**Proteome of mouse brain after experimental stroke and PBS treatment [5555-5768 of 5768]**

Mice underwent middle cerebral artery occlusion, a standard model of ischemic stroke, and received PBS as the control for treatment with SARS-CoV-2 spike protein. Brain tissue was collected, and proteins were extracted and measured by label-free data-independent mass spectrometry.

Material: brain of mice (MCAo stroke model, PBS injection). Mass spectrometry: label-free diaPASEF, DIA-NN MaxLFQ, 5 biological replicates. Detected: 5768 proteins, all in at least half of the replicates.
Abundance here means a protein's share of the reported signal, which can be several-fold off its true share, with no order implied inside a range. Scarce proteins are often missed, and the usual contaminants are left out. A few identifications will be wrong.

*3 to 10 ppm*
Abca5 (Cholesterol transporter ABCA5); Abcb10 (ATP-binding cassette sub-family B member 10, mitochondrial); Abcb6 (ATP-binding cassette sub-family B member 6); Adrm1 (Proteasomal ubiquitin receptor ADRM1); Akap8l (A-kinase anchor protein 8-like); Ankrd34b (Ankyrin repeat domain-containing protein 34B); Ap1s1 (AP-1 complex subunit sigma-1A); Armcx2 (Armadillo repeat-containing X-linked protein 2); Bop1 (Ribosome biogenesis protein BOP1); Capg (Macrophage-capping protein); Casp6 (Caspase-6); Cbr2 (Carbonyl reductase [NADPH] 2); Ccdc91 (Coiled-coil domain-containing protein 91); Cd180 (CD180 antigen); Cdc123 (Translation initiation factor eIF2 assembly protein); Cdh18 (Cadherin 18); Cdk2ap1 (Cyclin-dependent kinase 2-associated protein 1); Cdk4 (Cyclin-dependent kinase 4).
Cdr2l (Cerebellar degeneration-related protein 2-like); Celf3 (CUGBP Elav-like family member 3); Cfb (Complement factor B); Chuk (Inhibitor of nuclear factor kappa-B kinase subunit alpha); Cnot2 (CCR4-NOT transcription complex subunit 2); Cnot7 (CCR4-NOT transcription complex subunit 7); Ctnna3 (Catenin alpha-3); Cutc (Copper homeostasis protein cutC homolog); Cyp4f3/Cyp4f14 (Cytochrome P450 4F3); Ddn (Dendrin); Derl1 (Derlin-1); Dido1 (Death-inducer obliterator 1); Dlg5 (Disks large homolog 5); Dnaaf5 (Dynein axonemal assembly factor 5); Dnajc24 (DnaJ homolog subfamily C member 24); Dnajc9 (DnaJ homolog subfamily C member 9); Dolk (Dolichol kinase); Dync2li1 (Cytoplasmic dynein 2 light intermediate chain 1).
Ehhadh (Peroxisomal bifunctional enzyme); Eif2a (Eukaryotic translation initiation factor 2A); Eml6 (Echinoderm microtubule-associated protein-like 6); Ep300/Crebbp (Histone acetyltransferase p300); Epb41l4b (Band 4.1-like protein 4B); Erbb4 (Receptor tyrosine-protein kinase erbB-4); Ercc1 (DNA excision repair protein ERCC-1); Ercc3 (General transcription and DNA repair factor IIH helicase/translocase subunit XPB); Etnk1 (Ethanolamine kinase 1); Exosc1 (Exosome complex component CSL4); Exosc10 (Exosome complex component 10); Extl3 (Exostosin-like 3); Fam184a (Family with sequence similarity 184, member A); Fastkd5 (FAST kinase domain-containing protein 5, mitochondrial); Fbxo45 (F-box/SPRY domain-containing protein 1); Fermt3 (Fermitin family homolog 3); Fgfr3 (Fibroblast growth factor receptor 3); Fibcd1 (Fibrinogen C domain-containing protein 1).
Fip1l1 (Pre-mRNA 3'-end-processing factor FIP1); Fndc10 (Fibronectin type III domain-containing protein 10); Gabra2 (Gamma-aminobutyric acid receptor subunit alpha-2); Gbp9 (Guanylate-binding protein 9); Gc (Vitamin D-binding protein); Ggt5 (Glutathione hydrolase 5 proenzyme); Glcci1 (Glucocorticoid-induced transcript 1 protein); Gm56451 (Predicted gene, 56451); Gnpda2 (Glucosamine-6-phosphate deaminase 2); Gpkow (G-patch domain and KOW motifs-containing protein); Gprin3 (G protein-regulated inducer of neurite outgrowth 3); Gtf2e1 (General transcription factor IIE subunit 1); Heatr5a (HEAT repeat-containing protein 5A); Igf1r (Insulin-like growth factor 1 receptor); Ighg2b (Immunoglobulin heavy constant gamma 2B); Igkc (Immunoglobulin kappa constant); Ikbkb (Inhibitor of nuclear factor kappa-B kinase subunit beta); Il6st (Interleukin-6 receptor subunit beta).
Ints14 (Integrator complex subunit 14); Ints7 (Integrator complex subunit 7); Itih4 (Inter alpha-trypsin inhibitor, heavy chain 4); Itpr3 (Inositol 1,4,5-trisphosphate-gated calcium channel ITPR3); Larp4 (La-related protein 4); Lpl (Lipoprotein lipase); Lrrc10b (Leucine rich repeat containing 10B); Lrrk2 (Leucine-rich repeat serine/threonine-protein kinase 2); Lyn (Tyrosine-protein kinase Lyn); Map3k7 (Mitogen-activated protein kinase kinase kinase 7); Mapkap1 (Target of rapamycin complex 2 subunit MAPKAP1); Mcmbp (Mini-chromosome maintenance complex-binding protein); Med23 (Mediator of RNA polymerase II transcription subunit 23); Men1 (Menin); Mfap4 (Microfibril-associated glycoprotein 4); Micos13 (MICOS complex subunit MIC13); Mindy2 (Ubiquitin carboxyl-terminal hydrolase MINDY-2); Mknk1 (MAP kinase-interacting serine/threonine-protein kinase 1).
Mpc2 (Mitochondrial pyruvate carrier 2); Mrpl20 (Large ribosomal subunit protein bL20m); Msh6 (DNA mismatch repair protein Msh6); Msi1 (RNA-binding protein Musashi homolog 1); Mto1 (5-taurinomethyluridine-[tRNA] synthase subunit MTO1, mitochondrial); Mtr (Methionine synthase); Mycbp (c-Myc-binding protein); Nkiras2 (NF-kappa-B inhibitor-interacting Ras-like protein 2); Nsd3 (Histone-lysine N-methyltransferase NSD3); Nt5c1a (Cytosolic 5'-nucleotidase 1A); Nup35 (Nucleoporin NUP35); Osmr (Oncostatin-M-specific receptor subunit beta); Otud7a (OTU domain-containing protein 7A); Pcdha9/Pcdha10 (Protocadherin alpha-9); Pcf11 (Pre-mRNA cleavage complex 2 protein Pcf11); Pdcd11 (Protein RRP5 homolog); Pdcl3 (Phosducin-like protein 3); Pde5a (cGMP-specific 3',5'-cyclic phosphodiesterase).
Pet117 (Protein PET117 homolog, mitochondrial); Pigg (GPI ethanolamine phosphate transferase 2); Pin4 (Peptidyl-prolyl cis-trans isomerase NIMA-interacting 4); Pip5k1a (Phosphatidylinositol 4-phosphate 5-kinase type-1 alpha); Pknox2 (Homeobox protein PKNOX2); Plod1 (Procollagen-lysine,2-oxoglutarate 5-dioxygenase 1); Pnkd (Probable thioesterase PNKD); Poglut3 (Protein O-glucosyltransferase 3); Polr2c (DNA-directed RNA polymerase II subunit RPB3); Polr3a (DNA-directed RNA polymerase subunit); Ppp1r1a (Protein phosphatase 1 regulatory subunit 1A); Ppp4c (Serine/threonine-protein phosphatase 4 catalytic subunit); Prkd1 (Serine/threonine-protein kinase D1); Prorsd1 (Prolyl-tRNA synthetase associated domain-containing protein 1); Prpf38a (Pre-mRNA-splicing factor 38A); Psme4 (Proteasome activator complex subunit 4); Ptma (Prothymosin alpha); Pwp1 (Periodic tryptophan protein 1 homolog).
Q6PIU9 (Uncharacterized protein FLJ45252 homolog); Q9CPS8 (Small membrane A-kinase anchor protein); Rab28 (Ras-related protein Rab-28); Rab40c (Ras-related protein Rab-40C); Ralgapa2 (Ral GTPase-activating protein subunit alpha-2); Ralgps1 (Ras-specific guanine nucleotide-releasing factor RalGPS1); Rbfox2 (RNA binding protein fox-1 homolog 2); Rc3h2/Rc3h1 (Roquin-2); Retsat (All-trans-retinol 13,14-reductase); Rnf181 (E3 ubiquitin-protein ligase RNF181); Rnf216 (E3 ubiquitin-protein ligase RNF216); Rock1 (Rho-associated protein kinase 1); Rps6kc1 (Ribosomal protein S6 kinase delta-1); Rrm1 (Ribonucleoside-diphosphate reductase large subunit); Rusc2 (AP-4 complex accessory subunit RUSC2); Scap (Sterol regulatory element-binding protein cleavage-activating protein); Serpinf2 (Alpha-2-antiplasmin); Sh3pxd2a (SH3 and PX domain-containing protein 2A).
Slc26a6 (Solute carrier family 26 member 6); Smim20 (Small integral membrane protein 20); Spp1 (Osteopontin); Ss18l1 (Calcium-responsive transactivator); Syap1 (Synapse-associated protein 1); Syde1 (Rho GTPase-activating protein SYDE1); Tax1bp3 (Tax1-binding protein 3); Tdrd7 (Tudor domain-containing protein 7); Telo2 (Telomere length regulation protein TEL2 homolog); Tha1 (L-threonine aldolase); Thap12 (52 kDa repressor of the inhibitor of the protein kinase); Tmem59 (Transmembrane protein 59); Tnfaip8 (Tumor necrosis factor alpha-induced protein 8); Tnks (Poly [ADP-ribose] polymerase tankyrase-1); Tomm22 (Mitochondrial import receptor subunit TOM22 homolog); Tpd52l1 (Tumor protein D53); Tph2 (Tryptophan 5-hydroxylase 2); Trip11 (Thyroid hormone receptor interactor 11).
Trir (Telomerase RNA component interacting RNase); Trpm3 (Transient receptor potential cation channel subfamily M member 3); Trub1 (Pseudouridylate synthase TRUB1); Tsc22d1 (TSC22 domain family protein 1); Tsc22d4 (TSC22 domain family protein 4); Ttc17 (Tetratricopeptide repeat protein 17); Ttc33 (Tetratricopeptide repeat protein 33); Ttc8 (Tetratricopeptide repeat protein 8); Ttll7 (Tubulin polyglutamylase TTLL7); Txlna (Alpha-taxilin); Ube2e2 (Ubiquitin-conjugating enzyme E2 E2); Ube2z (Ubiquitin-conjugating enzyme E2 Z); Ubxn4 (UBX domain-containing protein 4); Vamp4 (Vesicle-associated membrane protein 4); Vma22 (Vacuolar ATPase assembly protein VMA22); Wdr43 (WD repeat-containing protein 43); Wnk3 (Serine/threonine-protein kinase WNK3); Yes1 (Tyrosine-protein kinase Yes).
Zbtb18 (Zinc finger and BTB domain-containing protein 18); Zfpl1 (Zinc finger protein-like 1); Zmat3 (Zinc finger matrin-type protein 3); Zmat4 (Zinc finger matrin-type protein 4); Znf598 (E3 ubiquitin-protein ligase ZNF598).

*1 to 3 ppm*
Ankrd33b (Ankyrin repeat domain-containing protein 33B); Ccnyl1 (Cyclin-Y-like protein 1); Dnajc28 (DnaJ homolog subfamily C member 28); Efnb1 (Ephrin-B1); Etv6 (Transcription factor ETV6); Fam185a (Protein FAM185A); Galm (Galactose mutarotase); Ift140 (Intraflagellar transport protein 140 homolog); Irs1 (Insulin receptor substrate 1); Lmcd1 (LIM and cysteine-rich domains protein 1); Lyrm9 (LYR motif-containing protein 9); Mtmr14 (Phosphatidylinositol-3,5-bisphosphate 3-phosphatase MTMR14); Pald1 (Paladin); Pla2g6 (85/88 kDa calcium-independent phospholipase A2); Pm20d1 (N-fatty-acyl-amino acid synthase/hydrolase PM20D1); Scyl3 (Protein-associating with the carboxyl-terminal domain of ezrin); Sf3a2 (Splicing factor 3A subunit 2); Sh3rf1 (E3 ubiquitin-protein ligase SH3RF1); Shpk (Sedoheptulokinase); Smpdl3b (Acid sphingomyelinase-like phosphodiesterase 3b); Sptlc2 (Serine palmitoyltransferase 2); Stag2 (Cohesin subunit SA-2); Thnsl2 (Threonine synthase-like 2); Tspan9 (Tetraspanin-9); Usp43 (Ubiquitin carboxyl-terminal hydrolase 43); Usp6nl (USP6 N-terminal-like protein).
Vps37c (Vacuolar protein sorting-associated protein 37C); Vstm2b (V-set and transmembrane domain-containing protein 2B).

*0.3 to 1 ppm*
Llph (Protein LLP homolog).